# DnaJ homolog subfamily C member 7 (Dnajc7), Mus musculus (entries 1 to 183 of 367)

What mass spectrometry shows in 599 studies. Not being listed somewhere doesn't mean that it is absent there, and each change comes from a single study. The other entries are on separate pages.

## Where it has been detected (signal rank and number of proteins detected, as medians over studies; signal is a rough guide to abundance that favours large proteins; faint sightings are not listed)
NSC-34 cells; rank 170 of 6300 (1 study)
mini-oocytes; rank 220 of 6000 (1 study)
N9 microglia; rank 350 of 6300 (1 study)
full-grown oocytes; rank 280 of 3200 (2 studies, 190 to 360)
B16-F10 cells; rank 420 of 7400 (1 study)
germinal vesicle oocytes; rank 330 of 3800 (2 studies, 320 to 340)
MII oocytes; rank 350 of 3800 (4 studies, 240 to 600)
gastruloids; rank 420 of 5000 (1 study)
posterior presomitic mesoderm; rank 520 of 7400 (1 study)
B16 cells; rank 460 of 5600 (1 study)
anterior presomitic mesoderm; rank 530 of 7500 (1 study)
late 2-cell embryo; rank 470 of 5200 (2 studies, 400 to 540)
oocytes; rank 290 of 2000 (9 studies, middle half 210 to 480)
somites; rank 570 of 7500 (1 study)
1-cell embryo; rank 300 of 2000 (2 studies, 250 to 350)
late 1-cell embryo; rank 490 of 5200 (2 studies, 400 to 570)
ML-1 cells; rank 560 of 7000 (1 study)
2-cell embryo; rank 310 of 1800 (2 studies, 280 to 330)
activated CD4+ T cells; rank 490 of 4600 (2 studies, 410 to 570)
8-cell embryo; rank 320 of 1900 (4 studies, 290 to 560)
embryo; rank 550 of 5400 (2 studies, 500 to 600)
embryo head; rank 680 of 7400 (1 study)
blastocyst; rank 520 of 4200 (5 studies, 430 to 840)
head; rank 620 of 5800 (1 study)
lymph node T cells; rank 680 of 7000 (1 study)
4-cell embryo; rank 340 of 1700 (4 studies, 310 to 530)
Pfa1 embryonic fibroblasts; rank 370 of 1900 (1 study)
neocortex; rank 610 of 5100 (1 study)
pluripotent stem cells; rank 710 of 7000 (1 study)
metaphase II oocytes; rank 340 of 1600 (1 study)
morula; rank 420 of 2400 (4 studies, 270 to 580)
embryonic stem cells; rank 610 of 4900 (26 studies, middle half 460 to 710)
spermatogonia; rank 670 of 5900 (2 studies, 380 to 960)
muscle satellite cells; rank 470 of 2700 (1 study)
cortical astrocytes; rank 740 of 6500 (1 study)
blood progenitor cells; rank 840 of 8300 (1 study)
cortical neurons (Mus musculus with West Nile virus); rank 640 of 4800 (1 study)
spermatocytes; rank 780 of 7000 (1 study)
bone marrow pro/pre-B cells; rank 630 of 4200 (1 study)
intestine; rank 860 of 7600 (3 studies, 740 to 3000)
RAW264.7 cells (Mus musculus with Streptococcus suis); rank 520 of 2800 (1 study)
CGR8 cells; rank 770 of 6000 (1 study)
round spermatids; rank 790 of 6100 (2 studies, 420 to 1200)
Th2 cells; rank 910 of 7200 (2 studies, 760 to 1100)
activated B cells; rank 960 of 7800 (2 studies, 920 to 990)
cytotoxic T cells; rank 890 of 6600 (5 studies, 660 to 1200)
Th17 cells; rank 740 of 4600 (2 studies, 260 to 1200)
Neuro-2a cells; rank 790 of 5200 (4 studies, 530 to 940)
activated splenocytes; rank 780 of 5000 (1 study)
LLC cells; rank 820 of 5500 (1 study)
spinal cord neural stem cells; rank 830 of 5400 (1 study)
T-cell blasts; rank 730 of 4100 (1 study)
Pfa1 cells; rank 730 of 4100 (1 study)
lens; rank 640 of 3100 (2 studies, 530 to 760)
MPC3 cells; rank 580 of 2500 (1 study)
retinal progenitor cells; rank 830 of 4700 (1 study)
preCFU-E bone marrow progenitors; rank 800 of 4400 (1 study)
MutuDC cells; rank 970 of 6400 (1 study)
testis; rank 910 of 5500 (8 studies, middle half 800 to 1300)
thymus; rank 1100 of 7800 (3 studies, 710 to 1600)
CD8+ T cells; rank 1000 of 6500 (15 studies, middle half 800 to 1100)
spleen B cells; rank 1000 of 5900 (2 studies, 970 to 1000)
Ba/F3 cells; rank 920 of 4900 (3 studies, 920 to 1800)
Hoxb8-derived macrophages; rank 870 of 4300 (1 study)
E0771 cells; rank 1000 of 6000 (1 study)
pancreatic cancer organoids; rank 970 of 5100 (1 study)
CD4+ T cells; rank 1100 of 6600 (8 studies, middle half 920 to 1300)
B cells; rank 1100 of 6000 (3 studies, 980 to 1300)
J774A.1 cells; rank 1100 of 5900 (1 study)
immortalized macrophages; rank 1000 of 4900 (1 study)
Hoxb8-FL cells; rank 730 of 2600 (1 study)
colon epithelial cells; rank 1100 of 5800 (4 studies, 770 to 2000)
mammary tumor cells; rank 740 of 2700 (1 study)
oocytes and preimplantation embryos; rank 740 of 2600 (1 study)
pre-B cells; rank 790 of 3000 (2 studies, 660 to 920)
BMA3.1A7 cells; rank 1100 of 5500 (1 study)
CLU177 cells; rank 940 of 4100 (1 study)
cortical projection neurons; rank 560 of 1400 (1 study)
hematopoietic progenitor cells; rank 1200 of 6600 (1 study)
neuroblastoma tumor; rank 1300 of 8200 (2 studies, 1300 to 1400)
neural progenitor cells; rank 1000 of 4600 (2 studies, 860 to 1200)
diaphragm; rank 1200 of 6100 (1 study)
naive CD8+ T cells; rank 1000 of 4700 (2 studies, 930 to 1100)
γδT17 cells; rank 1200 of 6100 (1 study)
T cells; rank 1200 of 6100 (3 studies, 1100 to 1900)
LM3 cells; rank 1200 of 5800 (1 study)
tail tendon; rank 760 of 2300 (1 study)
naive CD4+ T cells; rank 940 of 3500 (4 studies, 680 to 1100)
colon epithelium (Mus musculus with Citrobacter rodentium); rank 1300 of 6300 (1 study)
primary neurons; rank 1500 of 9200 (1 study)
immortalized bone marrow-derived macrophages; rank 1100 of 4400 (5 studies, 800 to 1300)
jejunum; rank 1300 of 6700 (2 studies, 1200 to 1400)
cortical cultures; rank 840 of 2700 (2 studies, 550 to 1100)
preMegE bone marrow progenitors; rank 1100 of 4200 (1 study)
MH22a cells; rank 1300 of 6300 (1 study)
neural stem cells; rank 1100 of 4000 (3 studies, 660 to 1600)
mIMCD-3 cells; rank 1200 of 5100 (2 studies, 1100 to 1300)
cortical neurons; rank 1200 of 5200 (8 studies, middle half 1000 to 1500)
lung tumor-derived cells; rank 730 of 1800 (1 study)
tenocytes; rank 1400 of 6200 (1 study)
bone marrow monocytes; rank 1100 of 4100 (1 study)
lung tumor; rank 1200 of 5000 (2 studies, 1200 to 1300)
hepatocytes; rank 1500 of 7600 (3 studies, 1200 to 4100)
thalamus; rank 1700 of 8800 (1 study)
embryonic fibroblasts; rank 1400 of 5900 (22 studies, middle half 810 to 2000)
primary myoblasts; rank 1300 of 5000 (2 studies, 240 to 2300)
cancer-associated fibroblasts; rank 1400 of 5500 (1 study)
inhibitory forebrain neurons; rank 1100 of 3800 (1 study)
induced regulatory T cells; rank 1100 of 3800 (1 study)
IMG microglial cells; rank 1600 of 7700 (2 studies, 1200 to 2000)
BV-2 cells; rank 1400 of 6200 (3 studies, 1200 to 1800)
colon (Mus musculus with Citrobacter rodentium); rank 1300 of 4700 (1 study)
RAW264.7 cells; rank 1400 of 5300 (3 studies, 1000 to 1700)
liver sinusoidal endothelial cells; rank 1500 of 6500 (1 study)
NIH-3T3 cells; rank 1300 of 4900 (7 studies, 440 to 2200)
spleen T cells; rank 1100 of 3300 (1 study)
small cell lung cancer cells; rank 1500 of 5700 (1 study)
bone marrow-derived macrophages; rank 1500 of 5600 (10 studies, middle half 1100 to 1700)
prefrontal cortex; rank 1500 of 5600 (4 studies, 1300 to 2000)
MEF cells; rank 1400 of 5100 (1 study)
activated T cells; rank 960 of 2300 (1 study)
alveolar type 2 cells; rank 1200 of 3700 (1 study)
marginal zone B cells; rank 1400 of 4900 (1 study)
splenic marginal zone B cells; rank 1400 of 4900 (1 study)
brainstem; rank 1500 of 5000 (2 studies, 720 to 2200)
embryonic cerebral cortex; rank 1600 of 6200 (2 studies, 1600 to 1700)
fibroblasts; rank 1700 of 6400 (2 studies, 1000 to 2300)
lung adenocarcinoma cells; rank 1600 of 5500 (1 study)
leukemia stem cells; rank 1700 of 6100 (2 studies, 1200 to 2200)
cardiac outflow tract; rank 1700 of 6200 (1 study)
kidney medullary cells; rank 1400 of 4200 (1 study)
intestinal organoids; rank 1500 of 4600 (3 studies, 1400 to 1500)
heart left ventricle; rank 1600 of 5000 (3 studies, 1000 to 1900)
bone marrow inflammatory monocytes; rank 1800 of 6700 (1 study)
lens fiber cells; rank 1100 of 2300 (1 study)
NCU10K cells; rank 1400 of 3600 (1 study)
spleen; rank 1800 of 6300 (12 studies, middle half 1300 to 2100)
Hoxb8 progenitor cells; rank 1600 of 4800 (1 study)
pancreatic epithelial cells; rank 1700 of 5400 (1 study)
alveolar macrophages; rank 1400 of 4000 (1 study)
forebrain; rank 2000 of 7600 (1 study)
spinal cord stem cell cultures; rank 1600 of 4900 (1 study)
C2C12 cells; rank 2000 of 7200 (1 study)
fetal liver HSPCs; rank 1400 of 3800 (1 study)
cortical cultures (Mus musculus with Human alphaherpesvirus 1); rank 1500 of 4100 (1 study)
cultured hippocampal neurons; rank 1600 of 4400 (1 study)
cultured microglia; rank 2000 of 7000 (1 study)
hepatoma cells; rank 2200 of 8600 (1 study)
peritoneal exudate cells; rank 1600 of 4700 (1 study)
nucleus accumbens; rank 1700 of 5400 (1 study)
iKras PDAC cells; rank 1700 of 5100 (1 study)
ileum; rank 1900 of 6100 (1 study)
splenic red pulp macrophages; rank 1900 of 6400 (1 study)
Hepa 1-6 cells; rank 1900 of 6100 (2 studies, 1300 to 2500)
bEnd.3 cells; rank 1800 of 5300 (2 studies)
muscle stem cells; rank 2000 of 6900 (1 study)
microglia; rank 1900 of 6000 (9 studies, middle half 1800 to 2300)
natural killer cells; rank 1700 of 4600 (1 study)
preosteoclasts; rank 1900 of 5600 (1 study)
paw skin; rank 2100 of 6900 (2 studies)
forebrain excitatory neurons; rank 1700 of 4700 (1 study)
dorsal root ganglion; rank 2300 of 7900 (3 studies, 1100 to 2600)
soleus muscle; rank 1800 of 4900 (4 studies, 340 to 2500)
macrophages; rank 1900 of 5500 (2 studies, 1900 to 2000)
AML cells; rank 2000 of 5600 (1 study)
neural retina; rank 2100 of 6200 (2 studies, 1800 to 2400)
midbrain; rank 1900 of 5100 (1 study)
mast cells; rank 2100 of 6600 (1 study)
intestinal crypts; rank 1600 of 3800 (2 studies, 1100 to 2100)
hippocampal CA pyramidal cell layer; rank 1600 of 3800 (1 study)
proximal colon; rank 2100 of 5900 (1 study)
spinal cord macrophages; rank 2500 of 8400 (1 study)
pancreatic cancer cells; rank 2300 of 7100 (1 study)
MIN6 cells; rank 2500 of 8300 (1 study)
skin fibroblasts; rank 2000 of 5400 (1 study)
Paneth cells; rank 1900 of 4600 (1 study)
cecum; rank 1800 of 4200 (1 study)
distal colon; rank 2200 of 6000 (1 study)
granulosa cells; rank 1600 of 3200 (1 study)
small intestine; rank 2200 of 6000 (2 studies, 1700 to 2700)
colon; rank 2000 of 4800 (7 studies, 1600 to 3100)
cerebral cortex; rank 2000 of 5000 (13 studies, middle half 1500 to 2400)
cortical GFP-negative cells; rank 1900 of 4700 (1 study)